# Leukocyte receptor cluster member 8 homolog (Leng8) in Mus musculus

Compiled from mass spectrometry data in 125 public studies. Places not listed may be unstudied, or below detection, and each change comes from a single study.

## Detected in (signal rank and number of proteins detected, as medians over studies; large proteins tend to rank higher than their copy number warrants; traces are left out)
* naive CD4+ T cells | no. 1900 of 4500 (1 study)
* ML-1 cells | no. 2400 of 7000 (1 study)
* bone marrow inflammatory monocytes | no. 2500 of 6700 (1 study)
* B cells | no. 2600 of 6800 (2 studies, 2500 to 2700)
* activated CD4+ T cells | no. 2200 of 4600 (2 studies, 2100 to 2300)
* MH22a cells | no. 2600 of 6300 (1 study)
* Th2 cells | no. 2900 of 7200 (2 studies, 2600 to 3300)
* ovary | no. 3100 of 7900 (1 study)
* microglia | no. 3000 of 7400 (3 studies, 2100 to 3800)
* fibroblasts | no. 3300 of 7900 (1 study)
* BMA3.1A7 cells | no. 2700 of 5500 (1 study)
* embryo head | no. 3200 of 7400 (1 study)
* fetal liver HSPCs | no. 2300 of 3800 (1 study)
* RAW264.7 cells | no. 3200 of 6200 (1 study)
* lymph node T cells | no. 3400 of 7000 (1 study)
* immortalized bone marrow-derived macrophages | no. 3100 of 5700 (2 studies, 2900 to 3400)
* spleen B cells | no. 3300 of 5900 (2 studies, 3200 to 3400)
* activated B cells | no. 3800 of 7800 (2 studies, 3300 to 4200)
* round spermatids | no. 3400 of 6100 (2 studies, 3300 to 3500)
* LLC cells | no. 3200 of 5500 (1 study)
* preMegE bone marrow progenitors | no. 2800 of 4200 (1 study)
* CD4+ T cells | no. 3700 of 7100 (6 studies, 3200 to 4100)
* J774A.1 cells | no. 3400 of 5900 (1 study)
* lung neutrophils | no. 2800 of 4200 (1 study)
* T cells | no. 3600 of 6800 (2 studies, 3500 to 3700)
* colon epithelial cells | no. 3800 of 7300 (2 studies, 2900 to 4700)
* retina | no. 3400 of 5900 (2 studies, 2900 to 3900)
* spinal cord stem cell cultures | no. 3200 of 4900 (1 study)
* embryonic stem cells | no. 3600 of 6400 (11 studies, middle half 3200 to 3700)
* anterior presomitic mesoderm | no. 3900 of 7500 (1 study)
* heart | no. 3200 of 4900 (1 study)
* head | no. 3500 of 5800 (1 study)
* MutuDC cells | no. 3700 of 6400 (1 study)
* blood progenitor cells | no. 4200 of 8300 (1 study)
* γδT17 cells | no. 3700 of 6100 (1 study)
* hepatocytes | no. 4200 of 7700 (2 studies, 3900 to 4500)
* embryo | no. 3600 of 5700 (1 study)
* gastruloids | no. 3400 of 5000 (1 study)
* somites | no. 4200 of 7500 (1 study)
* posterior presomitic mesoderm | no. 4200 of 7400 (1 study)
* B16-F10 cells | no. 4200 of 7400 (1 study)
* neocortex | no. 3500 of 5100 (1 study)
* CD8+ T cells | no. 4100 of 6900 (8 studies, middle half 3900 to 4200)
* lung fibroblasts | no. 4200 of 7100 (1 study)
* cytotoxic T cells | no. 4100 of 6800 (2 studies)
* mIMCD3 cells | no. 3700 of 5400 (1 study)
* embryonic fibroblasts | no. 4200 of 6900 (10 studies, middle half 4000 to 4900)
* hematopoietic progenitor cells | no. 4100 of 6600 (1 study)
* muscle stem cells | no. 4200 of 6900 (1 study)
* IMG microglial cells | no. 4500 of 7700 (2 studies, 4200 to 4800)
* C2C12 cells | no. 4400 of 7200 (1 study)
* cortical neurons | no. 4800 of 8600 (1 study)
* colon epithelium (Mus musculus with Citrobacter rodentium) | no. 4100 of 6300 (1 study)
* spermatocytes | no. 4300 of 7000 (1 study)
* mast cells | no. 4200 of 6600 (1 study)
* spermatogonia | no. 4500 of 7300 (1 study)
* thymus | no. 4700 of 7900 (2 studies, 4200 to 5100)
* spinal cord macrophages | no. 4800 of 8400 (1 study)
* intestinal epithelial cells | no. 4500 of 7300 (1 study)
* BV-2 cells | no. 4800 of 8100 (1 study)
* pluripotent stem cells | no. 4500 of 7000 (1 study)
* spleen | no. 4800 of 8100 (3 studies, 3600 to 5000)
* glomeruli | no. 5400 of 9700 (1 study)
* lung | no. 5400 of 9700 (1 study)
* Hepa 1-6 cells | no. 4800 of 7800 (1 study)
* colon | no. 5200 of 8800 (1 study)
* NIH-3T3 cells | no. 4600 of 6800 (1 study)
* testis | no. 5300 of 8600 (3 studies, 4300 to 5300)
* pancreatic islets | no. 5300 of 8500 (2 studies, 5300 to 5400)
* Neuro-2a cells | no. 5000 of 7200 (2 studies, 4800 to 5200)
* podocytes | no. 5100 of 7400 (1 study)
* MIN6 cells | no. 5800 of 8300 (1 study)

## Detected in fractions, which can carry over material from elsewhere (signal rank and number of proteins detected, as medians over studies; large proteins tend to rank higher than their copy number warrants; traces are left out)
* embryonic stem cells, chromatin | no. 1000 of 4200 (3 studies, 610 to 1100)
* embryonic stem cells, nuclear extract | no. 1100 of 3800 (1 study)
* early differentiated embryonic stem cells, chromatin | no. 1200 of 4200 (1 study)
* C2C12 cells, nucleus | no. 1700 of 5800 (1 study)

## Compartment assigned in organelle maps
* nucleus, non-chromatin | E14TG2a cells

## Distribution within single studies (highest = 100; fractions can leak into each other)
* microglia 100, BV-2 cells 29, cultured microglia 12
* paw skin 100, dorsal root ganglion 13, sciatic nerve 9
* fractions of neural stem cells: nucleus 100, whole 47, cytosol 32

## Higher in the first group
* mouse oocytes and preimplantation embryos | 8-cell embryo vs 4-cell embryo | quantified only in 8-cell (n=3)
* mouse embryonic fibroblasts and early iPSC colonies during reprogramming with Yamanaka factors | CYLD-deficient vs wild-type, day 4 of reprogramming | 1.6-fold (n=3)
* immortalized bone-marrow-derived macrophages from mice | Pam3CSK4 (100 ng/mL, 6 h) vs untreated | 2.5-fold (n=3)
* immortalized bone-marrow-derived macrophages from mice | Pam3CSK4 priming then transfected lipid IVa vs untreated | 2.8-fold (n=3)
* immortalized mouse macrophages with CRISPR MARCKS knockout | LPS (24 h) vs untreated, in MARCKS knockout cells | 20-fold (n=3)

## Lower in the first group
* B cells purified from lymph nodes of adult C57BL/6 mice | anti-CD40 (40 h) vs naive | 2.1-fold (n=3)
* B cells purified from lymph nodes of adult C57BL/6 mice | anti-CD40 + IL-4 (40 h) vs naive | 1.7-fold (n=3)
* B cells purified from lymph nodes of adult C57BL/6 mice | anti-IgM (40 h) vs naive | 2.2-fold (n=3)
* B cells purified from lymph nodes of adult C57BL/6 mice | anti-IgM + anti-CD40 (40 h) vs naive | 2.4-fold (n=3); this study has 2 more such comparisons
* primary cortical neurons cultured from E16.5 C57BL/6 mouse embryos | NMDA-induced chemical LTD vs untreated | 1.8-fold (n=4)
* kidney of C57BL/6J mice | 4 weeks vs 1 week of age | 1.7-fold (n=10)
* cultured primary mouse mast cells | IgE, IL-4 and IL-33 vs untreated | 2.5-fold (n=4)

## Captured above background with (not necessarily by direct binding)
* streptavidin pull-downs of V5-FZD4-BioID from mouse bEnd.3 brain endothelial cells vs streptavidin pull-downs of GFP-BioID from mouse bEnd.3 brain endothelial cells | FZD4-BioID pull-down vs GFP-BioID pull-down | 71-fold (n=2)
* brain tissue of wild-type and R6/2 Huntington's disease model mice, co-immunoprecipitation | anti-RBM5 rabbit antibody pull-down vs no-antibody control, wild type | quantified only in WT RBM5 rabbit Ab (n=4)
* streptavidin pull-downs from mouse embryonic stem cells | mTurbo-RBM7 (10 min biotin) vs untagged cells (10 min biotin) | quantified only in RBM7 10 min (n=3)
* anti-KLF5 and control IgG immunoprecipitations from mouse E14 embryonic stem cells | KLF5 antibody pull-down vs IgG control | quantified only in ESC KLF5 (n=3)
* pull-downs with avidin beads from mouse liver lysate | RACK2 pull-down vs beads without RACK2, both with 10 uM KIKIC peptide | 2.1-fold (n=2)
* anti-KLF5 and control IgG immunoprecipitations from mouse trophoblast stem cells | KLF5 antibody pull-down vs IgG control | quantified only in TSC KLF5 (n=3)

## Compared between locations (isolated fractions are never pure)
* mouse neural stem cells | nucleus vs whole cell input | 2.1-fold higher (n=4)
* mouse neural stem cells | nucleus vs cytosol | 2.9-fold higher (n=4)

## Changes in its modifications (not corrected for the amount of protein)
* S352 phosphorylation (Q8CBY3): mouse 3T3-L1 adipocytes differentiated in culture | chronic insulin vs untreated, both insulin-stimulated | 1.6-fold lower (n=4)
* S352 phosphorylation (Q8CBY3): mouse Ba/F3 pro-B cells expressing JAK2 | JAK2 V617F vs wild-type JAK2, both untreated | 1.6-fold lower (n=4)